## Lipids in the liver of fasted tamoxifen-treated TgL control mice

Liver lipids were profiled by reversed-phase LC-MS in positive ion mode from TgL mice, the control line for a tamoxifen-inducible leukemia inhibitory factor (LIF) transgene. Tamoxifen was injected and the mice were fasted before the liver was collected. LIF is a cytokine of the IL-6 family that is linked to cancer cachexia.

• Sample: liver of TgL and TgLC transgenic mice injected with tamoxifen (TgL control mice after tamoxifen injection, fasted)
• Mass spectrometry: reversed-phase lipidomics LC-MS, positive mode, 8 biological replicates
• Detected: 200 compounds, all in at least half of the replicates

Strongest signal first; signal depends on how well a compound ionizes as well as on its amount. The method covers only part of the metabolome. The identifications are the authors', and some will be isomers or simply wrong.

| Rank | Molecule |
| --- | --- |
| 1 | PC 34:2 |
| 2 | PC 36:2 |
| 3 | PC 38:6 |
| 4 | PC 34:1 |
| 5 | PC 36:4 |
| 6 | PC 38:4 |
| 7 | PE 38:4 |
| 8 | PE 38:6 |
| 9 | PC 40:6 |
| 10 | PE 40:6 |
| 11 | TG 52:4 |
| 12 | PC 36:3 |
| 13 | TG 52:3 |
| 14 | PC 32:0 |
| 15 | TG 54:6 |
| 16 | SM 24:1;O2 |
| 17 | SM 16:0;O2 |
| 18 | PE 36:4 |
| 19 | TG 54:5 |
| 20 | PE 36:2 |
| 21 | SM 22:0;O2 |
| 22 | PC 38:5 |
| 23 | PE 40:7 |
| 24 | PE 34:2 |
| 25 | PC 36:1 |
| 26 | TG 56:8 |
| 27 | TG 54:4 |
| 28 | TG 52:2 |
| 29 | PE 38:5 |
| 30 | DG 34:2 |
| 31 | PC 40:7 |
| 32 | DG 36:3 |
| 33 | LPC 16:0 |
| 34 | PC 34:3 |
| 35 | PS 38:4 |
| 36 | TG 52:5 |
| 37 | TG 54:3 |
| 38 | LPC 18:0 |
| 39 | DG 36:4 |
| 40 | TG 56:7 |
| 41 | PS 40:6 |
| 42 | TG 58:10 |
| 43 | PC 36:5 |
| 44 | PC 38:3 |
| 45 | SM 18:0;O2 |
| 46 | DG 34:1 |
| 47 | TG 58:9 |
| 48 | TG 54:7 |
| 49 | PE 36:3 |
| 50 | DG 36:2 |
| 51 | PC 32:1 |
| 52 | TG 50:2 |
| 53 | Cer 18:1;O2/24:1 |
| 54 | TG 50:3 |
| 55 | PC 34:0 |
| 56 | SM 24:2;O2 |
| 57 | TG 50:4 |
| 58 | Cer 18:1;O2/24:0 |
| 59 | TG 56:9 |
| 60 | TG 50:1 |
| 61 | TG 56:6 |
| 62 | DG 38:6 |
| 63 | TG 54:2 |
| 64 | SM 20:0;O2 |
| 65 | DG 38:4 |
| 66 | PE 34:1 |
| 67 | PE 42:6 |
| 68 | CE 18:2 |
| 69 | TG 58:8 |
| 70 | PE 36:5 |
| 71 | TG 52:6 |
| 72 | LPE 18:0 |
| 73 | Cer 18:1;O2/22:0 |
| 74 | PE 40:8 |
| 75 | PE 40:4 |
| 76 | TG 56:5 |
| 77 | PE 40:5 |
| 78 | PC 32:2 |
| 79 | TG 52:1 |
| 80 | PE 36:1 |
| 81 | TG 60:12 |
| 82 | PS 34:0 |
| 83 | PC 40:5 |
| 84 | PE 38:3 |
| 85 | TG 54:8 |
| 86 | TG 58:11 |
| 87 | SM 22:1;O2 |
| 88 | LPC 18:2 |
| 89 | TG 62:14 |
| 90 | TG 48:2 |
| 91 | PS 38:6 |
| 92 | LPE 16:0 |
| 93 | TG 56:4 |
| 94 | TG 48:3 |
| 95 | PC 30:0 |
| 96 | Cer 18:1;O2/16:0 |
| 97 | TG 58:7 |
| 98 | TG 60:11 |
| 99 | DG 36:1 |
| 100 | DG 40:7 |
| 101 | DG 32:0 |
| 102 | TG 50:5 |
| 103 | PS 36:2 |
| 104 | DG 40:6 |
| 105 | DG 40:8 |
| 106 | DG 34:0 |
| 107 | PC 40:4 |
| 108 | TG 48:4 |
| 109 | PS 36:4 |
| 110 | LPC 18:1 |
| 111 | TG 56:3 |
| 112 | Cer 18:1;O2/24:2 |
| 113 | Cer 18:1;O2/18:0 |
| 114 | PS 36:1 |
| 115 | DG 38:5 |
| 116 | TG 46:2 |
| 117 | TG 62:13 |
| 118 | DG 34:3 |
| 119 | PE 34:3 |
| 120 | CE 20:4 |
| 121 | LPC 20:4 |
| 122 | TG 52:7 |
| 123 | PC 42:10 |
| 124 | PS 38:5 |
| 125 | TG 48:1 |
| 126 | TG 56:10 |
| 127 | CE 18:1 |
| 128 | TG 58:6 |
| 129 | TG 46:3 |
| 130 | TG 50:6 |
| 131 | PC 42:8 |
| 132 | TG 60:10 |
| 133 | LPE 22:6 |
| 134 | DG 32:1 |
| 135 | DG 36:5 |
| 136 | Cer 18:1;O2/20:0 |
| 137 | TG 48:0 |
| 138 | LPE 18:1 |
| 139 | CE 22:6 |
| 140 | TG 44:2 |
| 141 | SM 18:1;O2 |
| 142 | PC 42:7 |
| 143 | DG 38:3 |
| 144 | TG 54:1 |
| 145 | DG 38:2 |
| 146 | TG 56:2 |
| 147 | LPE 20:4 |
| 148 | PC 36:0 |
| 149 | TG 60:9 |
| 150 | TG 58:5 |
| 151 | TG 62:12 |
| 152 | DG 32:2 |
| 153 | TG 52:8 |
| 154 | TG 46:1 |
| 155 | PC 42:6 |
| 156 | TG 54:9 |
| 157 | MG 18:2 |
| 158 | PC 42:5 |
| 159 | LPE 20:0 |
| 160 | TG 42:2 |
| 161 | TG 60:8 |
| 162 | PE 34:0 |
| 163 | CE 20:2 |
| 164 | PC 40:3 |
| 165 | PE 32:0 |
| 166 | TG 44:1 |
| 167 | TG 44:3 |
| 168 | TG 48:5 |
| 169 | DG 38:1 |
| 170 | PC 40:2 |
| 171 | TG 44:0 |
| 172 | TG 50:7 |
| 173 | TG 60:7 |
| 174 | DG 40:5 |
| 175 | TG 46:0 |
| 176 | TG 62:15 |
| 177 | LPE 18:2 |
| 178 | CE 18:3 |
| 179 | TG 62:11 |
| 180 | PE 38:0 |
| 181 | CE 20:3 |
| 182 | PC 42:4 |
| 183 | LPC 16:1 |
| 184 | LPC 20:3 |
| 185 | DG 40:4 |
| 186 | PC 42:3 |
| 187 | TG 42:3 |
| 188 | LPC 20:0 |
| 189 | LPC 14:0 |
| 190 | CE 16:1 |
| 191 | TG 62:10 |
| 192 | CE 20:1 |
| 193 | TG 62:9 |
| 194 | LPC 20:1 |
| 195 | CE 20:5 |
| 196 | LPC 20:2 |
| 197 | TG 50:8 |
| 198 | CE 22:4 |
| 199 | CE 22:5 |
| 200 | CE 16:0 |

Phosphatidylcholines such as PC 34:2, PC 36:2 and PC 38:6 lead the list, and PE 38:4 and PE 38:6 are the top phosphatidylethanolamines. Positive-mode ion counts favour choline-containing lipids, so the order reflects how well each class ionizes as well as how much of it is present.